# PENK, Proenkephalin-A in Homo sapiens

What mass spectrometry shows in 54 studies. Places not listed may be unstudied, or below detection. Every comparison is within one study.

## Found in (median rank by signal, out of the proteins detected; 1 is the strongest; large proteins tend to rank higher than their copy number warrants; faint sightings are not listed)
* adrenal medulla	rank 200 of 2400 (1 study)
* cerebrospinal fluid	rank 180 of 720 (29 studies, middle half 120 to 230)
* urine	rank 490 of 1300 (4 studies, 400 to 660)
* substantia nigra	rank 1300 of 4800 (3 studies, 670 to 2800)
* medulla oblongata	rank 1300 of 2900 (1 study)
* paraganglioma	rank 2000 of 3500 (1 study)
* stem cell-derived islets	rank 2600 of 4700 (1 study)
* vertebra	rank 2900 of 5700 (1 study)
* skull	rank 2800 of 5100 (1 study)
* iPSC-derived neurons	rank 3700 of 6600 (1 study)
* Mast97 cells	rank 4300 of 8700 (1 study)
* SK-N-BE(2) cells	rank 4400 of 7600 (1 study)

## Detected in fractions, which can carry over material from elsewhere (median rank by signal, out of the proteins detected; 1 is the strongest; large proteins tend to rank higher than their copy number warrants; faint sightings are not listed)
* caudate nucleus, extracellular vesicles	rank 39 of 840 (1 study)
* cerebrospinal fluid, depleted of abundant proteins	rank 160 of 1500 (2 studies, 110 to 210)
* bone marrow mesenchymal stromal cells, culture medium	rank 490 of 1900 (1 study)

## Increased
* adrenal gland tissue from children | adrenocortical tumour vs normal adrenal tissue | 1.5× (n=32)
* albumin-depleted amniotic fluid from pregnant women | about 26 weeks vs about 20 weeks of gestation | 2.7× (n=7)
* albumin-depleted amniotic fluid from pregnant women | about 31-33 weeks vs about 20 weeks of gestation | 3.8× (n=7)
* human iPSC-derived cells carrying doxycycline-inducible NGN2, cultured feeder-free | day 14 of neuronal induction vs undifferentiated iPSCs | 1.6× (n=3)
* human induced pluripotent stem cells differentiated into keratinocytes in culture | passage 0 vs day 17 of differentiation | quantified only in Passage 0 (n=5)
* human induced pluripotent stem cell-derived retinal pigment epithelium monolayers | 12 h after enzymatic dissociation vs undissociated monolayer | 1.7× (n=3)
* human induced pluripotent stem cell-derived retinal pigment epithelium monolayers | 48 h after enzymatic dissociation vs undissociated monolayer | 2.4× (n=3)

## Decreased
* concentrated conditioned medium of human bone marrow-derived multipotent stromal cells cultured in serum-free medium | CHIR99021 plus IFN-gamma vs untreated | 1.7× (n=4)

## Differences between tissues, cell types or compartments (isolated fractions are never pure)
* Homo sapiens | primary adipocytes vs stromal vascular fraction | 2× higher (n=7)
* Homo sapiens cerebrospinal fluid | extracellular vesicles vs input CSF | 26× lower (n=2, technical repeats)
* Homo sapiens | skull vs pelvis | 2.8× higher (n=15)